Triacylglycerol species in ACSL1-knockdown human BT-549 breast cancer cells treated with α-eleostearic acid or vehicle

BT-549 triple-negative breast cancer cells were transfected with siRNA against ACSL1, the long-chain acyl-CoA synthetase that activates fatty acids for esterification into lipids. Three days later they were exposed to 25 µM α-eleostearic acid or methanol vehicle for 8 h. α-Eleostearic acid is a conjugated 18:3 fatty acid from tung and bitter gourd seed oils that causes ferroptosis, a form of cell death driven by lipid peroxidation. Triacylglycerols were measured by reversed-phase LC-MS as ammonium adducts.

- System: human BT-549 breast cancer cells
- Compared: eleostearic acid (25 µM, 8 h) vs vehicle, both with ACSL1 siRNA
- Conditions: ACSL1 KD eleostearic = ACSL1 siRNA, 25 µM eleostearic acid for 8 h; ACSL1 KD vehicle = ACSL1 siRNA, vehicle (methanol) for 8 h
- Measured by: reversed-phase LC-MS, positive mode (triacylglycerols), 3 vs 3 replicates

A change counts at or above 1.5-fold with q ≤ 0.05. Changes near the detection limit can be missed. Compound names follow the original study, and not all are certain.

Of 108 compounds tested, 48 were higher and 15 lower in “ACSL1 KD eleostearic” than in “ACSL1 KD vehicle”.

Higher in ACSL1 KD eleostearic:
Molecule	Fold change	Same direction in	q
TG 52:9	380×	3/3	2e-11
TG 56:11	220×	3/3	2e-10
TG 54:9	200×	3/3	2e-11
TG 56:12	150×	3/3	8e-11
TG 54:10	110×	3/3	7e-11
TG 50:7	100×	3/3	2e-09
TG 52:8	100×	3/3	2e-10
TG 58:12	78×	3/3	2e-10
TG 52:7	68×	3/3	2e-11
TG 50:6	67×	3/3	2e-11
TG 60:14	43×	3/3	2e-09
TG 62:15	40×	3/3	2e-09
TG 56:10	35×	3/3	1e-09
TG 60:15	35×	3/3	2e-09
TG 58:13	30×	3/3	2e-09
TG 54:8	29×	3/3	1e-10
TG 52:6	25×	3/3	2e-11
TG 54:7	16×	3/3	1e-10
TG 56:9	13×	3/3	2e-09
TG 50:4	11×	3/3	9e-10
TG 58:10	11×	3/3	2e-09
TG 50:5	9.8×	3/3	2e-09
TG 54:11	8.9×	3/3	1e-07
TG 60:13	8.1×	3/3	5e-08
TG 50:3;O2	7.3×	3/3	2e-07
TG 62:14	7.3×	3/3	6e-08
TG 60:12	7.1×	3/3	1e-07
TG 52:5	7×	3/3	2e-09
TG 54:6	5.8×	3/3	2e-08
TG 52:4	4.9×	3/3	3e-09
TG 54:5	4.5×	3/3	6e-08
TG 58:9	4.4×	3/3	2e-08
TG 56:8	4.1×	3/3	6e-08
TG 54:12	3.4×	3/3	0.0005
TG 58:11	3.2×	3/3	3e-06
TG 64:15	2.5×	3/3	8e-05
TG 50:5;O4	2.4×	3/3	0.0006
TG 60:10	2×	3/3	9e-05
TG 54:8;O	2×	3/3	0.005
TG 54:4	1.9×	3/3	2e-05
TG 62:13	1.8×	3/3	0.01
TG 60:11	1.7×	3/3	0.003
TG 56:7	1.6×	3/3	0.0002
TG 60:5	1.6×	3/3	0.003
TG 56:6	1.6×	3/3	8e-05
TG 62:9	1.5×	3/3	0.002
TG 56:5	1.5×	3/3	0.0002
TG 60:7	1.5×	3/3	0.0003

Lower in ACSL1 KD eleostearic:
Name	Fold change	Same direction in	q
TG 60:1	2.2×	3/3	0.0003
TG 60:2	2.1×	3/3	0.0001
TG 62:2	2×	3/3	0.0002
TG 58:1	2×	3/3	0.0002
TG 58:2	1.9×	3/3	0.0002
TG 62:3	1.9×	3/3	0.0009
TG 56:1	1.8×	3/3	0.0005
TG 54:0	1.8×	3/3	0.0009
TG 54:1	1.7×	3/3	0.0002
TG 48:1	1.6×	3/3	0.0001
TG 52:0	1.6×	3/3	0.001
TG 60:3	1.6×	3/3	0.0005
TG 46:0	1.6×	3/3	0.0006
TG 56:2	1.6×	3/3	0.007
TG 52:2	1.5×	3/3	6e-05

The species that rise most carry many double bonds, such as TG 54:9, 52:9, 56:11 and 54:10, consistent with one or more 18:3 chains being built into stored triacylglycerol. Saturated and monounsaturated species such as TG 60:1, 58:1 and 54:0 fall only modestly. Sum compositions cannot tell conjugated eleostearate from other 18:3 isomers such as α-linolenate, and knockdown by siRNA is usually incomplete.